CAD protein (CAD), Sus scrofa

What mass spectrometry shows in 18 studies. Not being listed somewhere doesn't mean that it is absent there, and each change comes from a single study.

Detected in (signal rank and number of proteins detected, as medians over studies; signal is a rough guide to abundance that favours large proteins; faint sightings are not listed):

anterior pituitary cells: #390 of 6400 (1 study)
pancreatic ductal organoids: #720 of 8300 (1 study)
endometrium: #740 of 5100 (1 study)
granulosa cells: #770 of 3700 (2 studies, 550 to 990)
pancreas: #1000 of 6500 (2 studies, 720 to 1300)
caudate nucleus: #1100 of 5100 (1 study)
IPEC-J2 cells (Sus scrofa with Salmonella enterica): #690 of 2100 (1 study)
IPEC-J2 cells: #690 of 2000 (1 study)
peripheral blood mononuclear cells: #1100 of 2800 (1 study)
airway leukocytes: #1200 of 2400 (1 study)
proximal colon: #1500 of 3500 (1 study)
lung: #1700 of 4200 (2 studies, 1100 to 2300)
duodenum: #1600 of 3500 (1 study)
cerebral cortex: #1900 of 4600 (1 study)
liver: #2100 of 5600 (1 study)
lung lower lobe: #1700 of 3200 (1 study)
artery: #1400 of 2100 (1 study)
lung upper lobe: #1600 of 2900 (1 study)
stomach pylorus: #1800 of 3000 (1 study)
distal colon: #1800 of 3200 (1 study)
jejunum: #1900 of 3500 (1 study)
cecum: #2100 of 3500 (1 study)
lung: #2700 of 4600 (1 study)
longissimus dorsi muscle: #3200 of 5100 (1 study)

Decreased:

longissimus dorsi muscle of small-body Lijiang pigs; 6 months vs 0 months old, small-body Lijiang pigs: 2.4-fold (n=3)